**PE 22:1_22:6**

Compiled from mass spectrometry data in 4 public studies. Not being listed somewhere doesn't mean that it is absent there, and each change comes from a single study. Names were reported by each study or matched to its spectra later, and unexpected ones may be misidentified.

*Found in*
  skeletal muscle (Danio rerio)  1 study
  MIA PaCa-2 cells (Homo sapiens)  1 study
  brown adipose tissue (Mus musculus)  1 study
  skeletal muscle (Mus musculus)  1 study

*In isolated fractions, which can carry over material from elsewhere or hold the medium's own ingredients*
  skeletal muscle, mitochondria (Mus musculus)  1 study